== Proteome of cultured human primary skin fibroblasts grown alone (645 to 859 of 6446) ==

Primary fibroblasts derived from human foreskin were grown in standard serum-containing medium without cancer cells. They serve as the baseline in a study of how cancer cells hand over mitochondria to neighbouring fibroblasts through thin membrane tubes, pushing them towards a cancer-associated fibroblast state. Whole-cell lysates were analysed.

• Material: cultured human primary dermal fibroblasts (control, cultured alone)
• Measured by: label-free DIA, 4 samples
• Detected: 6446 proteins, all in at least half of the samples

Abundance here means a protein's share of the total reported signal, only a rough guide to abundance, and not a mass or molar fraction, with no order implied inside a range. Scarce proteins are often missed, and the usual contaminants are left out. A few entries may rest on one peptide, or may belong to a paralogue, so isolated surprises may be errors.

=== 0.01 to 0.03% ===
• ACAA1
• ACADVL
• ACSL4
• ADAMTS1
• ADK
• AHSA1
• AIP
• AK3
• ALDH18A1
• ALYREF
• ANP32B
• ANXA7
• AP2B1
• AP2M1
• ARF6
• ARL1
• ARL3
• ARMC9
• ATL3
• ATP6V1A
• ATP6V1B2
• BLVRB
• BUB3
• C1QL3
• CACNG6
• CAMK2B
• CAND1
• CARM1
• CCT5
• CCT6B
• CD47
• CDV3
• CMPK1
• CNDP2
• CNN3
• CNP
• COL12A1
• COL3A1
• COL5A2
• COLGALT1
• COPB1
• CPNE3
• CRTAP
• CSTB
• CTSL
• CYCS
• DAZAP1
• DDB1
• DDX1
• DDX39B
• DECR1
• DPM1
• DPP3
• DPYSL3
• DUT
• EIF1AY
• EIF2AK2
• EIF3B
• EIF3CL/EIF3C
• EIF3M
• EIF4G1
• ENG
• ERAP1
• FARP1
• FDPS
• FKBP11
• FKBP3
• FN1
• FST
• FTH1
• GART
• GBA1
• GET3
• GNPDA1
• GPD2
• GSS
• GTF2H2/GTF2H2C
• GTF2I
• GYG1
• H1-4
• H2AC21
• HADHA
• HARS1
• HDHD2
• HEXB
• HK2
• HLA-C
• HMGCL
• HNRNPH3
• HNRNPUL2
• HPRT1
• HRAS
• HSD17B10
• HSPH1
• HYOU1
• IDH2
• IFIT1
• IGF2BP1
• IMPDH1
• IMPDH2
• IPO7
• ITGA5
• JAK1
• KHDRBS1
• KIF5B
• KRT19
• KRT7
• KRTCAP2
• LAMC1
• LAP3
• LAPTM4A
• LGALS3
• LRP1
• MAP1B
• MAPK1
• MARCKS
• MCU
• MFN1
• MT-ATP6
• NAGK
• NANS
• NAP1L1
• NAP1L4
• NARS1
• NIBAN2
• NME1
• NMT1
• NOMO3/NOMO2
• NPEPPS
• NPTN
• NSF
• OAT
• OR4K13
• P3H1
• PAFAH1B1
• PALLD
• PCBP3
• PCK2
• PDCD6IP
• PDGFRA
• PDLIM1
• PFKP
• PGRMC2
• PHB1
• PI4K2A
• PLIN3
• POR
• PPIC
• PPP1CA
• PPP1CB
• PPP2CB
• PPP2R1A
• PPP3CA
• PRAF2
• PRCP
• PRDX3
• PRPF8
• PSMB2
• PSMC5
• PSMC6
• PSMD1
• PSMD12
• PSMD4
• PTGR1
• PUF60
• PYGL
• RAB3GAP2
• RAB5B
• RBBP9
• RBM39
• RECQL
• RNPEP
• RO60
• RPS21
• RRAS
• RTCB
• RTN3
• SARS1
• SCCPDH
• SEC61A1
• SLC1A5
• SLC25A1
• SLC25A11
• SLC35B2
• SMAP
• SNRPB/SNRPN
• SNRPE
• SNU13
• SRPRB
• SRSF9
• STX7
• STXBP5
• SUB1
• SUCLG1
• TAGLN2
• TEX10
• THBS2
• TM9SF3
• TMEM109
• TMEM33
• TNS1
• TOP1
• TRAM1
• TRIM28
• TXNRD1
• U2AF2
• UACA
• UAP1
• UAP1L1
• UBE2M
• UCHL1
• USO1
• USP14
• USP5
• ZYX